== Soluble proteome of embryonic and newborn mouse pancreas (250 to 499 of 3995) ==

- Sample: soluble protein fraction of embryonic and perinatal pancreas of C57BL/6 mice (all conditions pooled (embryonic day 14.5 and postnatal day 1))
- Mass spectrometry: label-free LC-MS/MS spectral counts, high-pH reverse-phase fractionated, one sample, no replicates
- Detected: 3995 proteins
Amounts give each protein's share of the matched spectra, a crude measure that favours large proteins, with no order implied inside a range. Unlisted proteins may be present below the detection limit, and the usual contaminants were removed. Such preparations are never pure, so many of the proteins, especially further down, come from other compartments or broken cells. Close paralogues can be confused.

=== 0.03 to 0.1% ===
symbol	known location
Acadl	mitochondrion
Acadvl	mitochondrion
Acat1	mitochondrion
Actc1	cytoplasm and cytoskeleton
Actl6a	nucleus
Ahcy	cytoplasm and melanosome
Ak2	mitochondrion
Alcam	
Aldh18a1	mitochondrion
Aldh2	mitochondrion
Anxa3	
Ap2a2	cell membrane and membrane
Ap2b1	
Apoa1	secreted
Apob	cytoplasm and secreted
Arcn1	cytoplasm and Golgi
Arid1a	nucleus
Atic	cytoplasm and cytosol
Atp5me	mitochondrion
Atp5pb	mitochondrion
Atp5pd	mitochondrion
Bag6	cytoplasm and cytosol
C1qbp	
Calm1	
Cand1	cytoplasm and nucleus
Cap1	cell membrane
Capza1	
Cbx3	
Ccar2	nucleus and cytoplasm
Cgn	
Clps	secreted
Cnot1	cytoplasm and p-body
Col12a1	secreted and extracellular space
Col14a1	secreted and extracellular space
Copb1	cytoplasm and Golgi
Copg1	cytoplasm and cytosol
Cs	mitochondrion
Csde1	cytoplasm and stress granule
Cse1l	cytoplasm and nucleus
Csnk2a1	nucleus
Ctnnd1	cell junction and adherens junction
Ctrl	
Cyb5r3	endoplasmic reticulum and mitochondrion
Dbn1	cytoplasm and cell projection
Dcakd	
Dctn1	
Ddx1	nucleus and cytoplasm
Ddx17	nucleus and nucleolus
Ddx5	nucleus and nucleolus
Dld	mitochondrion and nucleus
Dnmt1	nucleus and cytoplasm
Dnmt3a	nucleus and chromosome
Dpp3	cytoplasm and cytosol
Dsp	cell junction and desmosome
Echs1	mitochondrion
Eef1b	
Eif2s1	cytoplasm and stress granule
Eif2s2	cytoplasm and cytosol
Eif2s3x	cytoplasm and cytosol
Eif3b	cytoplasm and stress granule
Eif3e	cytoplasm and nucleus
Eif3f	cytoplasm
Eif3i	cytoplasm
Eif3l	cytoplasm
Eif4a3	nucleus and cytoplasm
Eif4g1	
Etfa	mitochondrion
Fh	mitochondrion and cytoplasm
Frem2	cell membrane
Ftl1	cytoplasm and cytoplasmic vesicle
Fubp1	
G3bp1	cytoplasm and cytosol
Gfpt1	
Ggt1	cell membrane
Gm10108	
Gm5093	
Gm9493	
Golgb1	
Got2	mitochondrion and cell membrane
Gpi	cytoplasm and secreted
Gstm1	cytoplasm
Gtf2i	
H1-4	nucleus and chromosome
Hadhb	mitochondrion and endoplasmic reticulum
Hmgb2	nucleus and chromosome
Hmgn5	nucleus
Hnrnpd	nucleus and cytoplasm
Hnrnph2	nucleus and nucleoplasm
Hnrnpr	
Hsd17b10	
Igf2bp1	nucleus and cytoplasm
Igf2bp2	nucleus and cytoplasm
Igf2r	Golgi and endosome membrane
Ilf2	nucleus and nucleolus
Itga6	cell membrane
Kars1	cytoplasm and cytosol
Kif5b	cytoplasm and cytoskeleton
Klk1	
Ktn1	
Lama2	secreted and extracellular space
Larp1	cytoplasm and cytoplasmic granule
Lars1	cytoplasm
Lgals1	secreted and extracellular space
Lman1	endoplasmic reticulum and Golgi
Lonp1	mitochondrion
Lrp1	cell membrane and membrane
Macroh2a1	nucleus and chromosome
Macroh2a2	nucleus and chromosome
Mcm4	nucleus and chromosome
Mcm5	nucleus and chromosome
Mcm6	nucleus and chromosome
Mcm7	nucleus and chromosome
Mia3	endoplasmic reticulum
Mtrex	nucleus and nucleoplasm
Myh14	
Myl6	
Myo18a	
Nap1l1	nucleus and cytoplasm
Nap1l4	nucleus and cytoplasm
Ncam1	
Ncapd2	nucleus and cytoplasm
Ndufs1	mitochondrion
Nnt	mitochondrion
Nomo1	endoplasmic reticulum
Nop56	nucleus and nucleolus
Nop58	nucleus and nucleolus
Nsfl1c	nucleus and Golgi
Nucb1	Golgi and cytoplasm
Nup133	nucleus and nuclear pore complex
Nup155	nucleus and nuclear pore complex
Nup210	nucleus and nuclear pore complex
Nup93	nucleus and nuclear pore complex
Ogdh	mitochondrion and nucleus
Pcbp1	nucleus and cytoplasm
Pdcd6ip	cytoplasm and cytosol
Pdia2	endoplasmic reticulum
Pgam1	
Phb1	mitochondrion and nucleus
Phb2	mitochondrion and cytoplasm
Phgdh	
Pitrm1	mitochondrion
Plxnb2	cell membrane
Postn	Golgi and secreted
Ppp2r1a	cytoplasm and nucleus
Prdx1	cytoplasm
Prdx4	
Prdx6	
Prkcsh	endoplasmic reticulum
Prmt1	
Psma1	cytoplasm and nucleus
Psma3	cytoplasm and nucleus
Psma5	cytoplasm and nucleus
Psma6	cytoplasm and nucleus
Psma7	cytoplasm and nucleus
Psmb1	cytoplasm and nucleus
Psmb4	cytoplasm and nucleus
Psmb5	cytoplasm and nucleus
Psmb7	cytoplasm and nucleus
Psmc2	
Psmc3	cytoplasm and nucleus
Psmc4	cytoplasm and nucleus
Psmc5	cytoplasm and nucleus
Psmd1	
Psmd11	
Psmd12	
Psmd13	
Psmd3	
Psmd6	
Ptk7	membrane and cell junction
Puf60	nucleus
Pycr2	cytoplasm and mitochondrion
Pygb	
Rab11b	recycling endosome membrane and cytoplasmic vesicle
Rab1b	cytoplasm and membrane
Rab7a	cytoplasmic vesicle and phagosome membrane
Rbbp4	nucleus and chromosome
Rdx	cell membrane and cytoplasm
Rnase1	
Rnf213	cytoplasm and cytosol
Rpl12	cytoplasm
Rpl13a	cytoplasm
Rpl14	cytoplasm
Rpl17	cytoplasm
Rpl18	cytoplasm and cytosol
Rpl3	nucleus and nucleolus
Rpl7	cytoplasm
Rpl9-ps6	
Rps10	cytoplasm and nucleus
Rps14	cytoplasm and nucleus
Rps15	cytoplasm
Rps24	cytoplasm and nucleus
Rps28	
Rtcb	nucleus and cytoplasm
Ruvbl2	nucleus and nucleoplasm
Sars	
Sec31a	cytoplasm and cytoplasmic vesicle
Serpini2	secreted
Sf3a1	nucleus
Sf3b2	nucleus
Shmt2	mitochondrion and cytoplasm
Slc25a13	mitochondrion
Slc25a3	
Slc25a5	mitochondrion and membrane
Slc3a2	apical cell membrane and cell membrane
Smarca4	nucleus
Smarca5	nucleus and chromosome
Smarcc1	nucleus and cytoplasm
Smc1a	nucleus and chromosome
Smc2	nucleus and cytoplasm
Smc3	nucleus and chromosome
Snrpa	nucleus
Snrpd1	cytoplasm and cytosol
Sod1	cytoplasm and nucleus
Srsf1	
Srsf2	nucleus and nucleoplasm
Strap	cytoplasm and nucleus
Supt16	
Supt6h	nucleus
Taldo1	nucleus and cytoplasm
Tcerg1	nucleus
Tfrc	cell membrane and melanosome
Tgm2	cytoplasm and cytosol
Thrap3	nucleus and nucleoplasm
Tln2	
Tmpo	nucleus and chromosome
Tomm22	mitochondrion
Top2a	cytoplasm and nucleus
Tp53bp1	nucleus and chromosome
Tpi1	cytoplasm
Tpm3	cytoplasm and cytoskeleton
Tpm4	cytoplasm and cytoskeleton
Tpt1	cytoplasm
Trap1	mitochondrion
Ttr	secreted
Tufm	mitochondrion
Txnl1	cytoplasm and nucleus
Ubqln2	cytoplasm and nucleus
Upf1	cytoplasm and p-body
Uqcrc1	mitochondrion
Uso1	cytoplasm and cytosol
Utrn	
Vcl	cell membrane and cell junction
Vdac2	
Vps35	cytoplasm and membrane
Xpo1	cytoplasm and nucleus
Yars	
Ybx1	cytoplasm and nucleus
Ywhab	cytoplasm and melanosome
Ywhag	cytoplasm and cytosol
Ywhaq	cytoplasm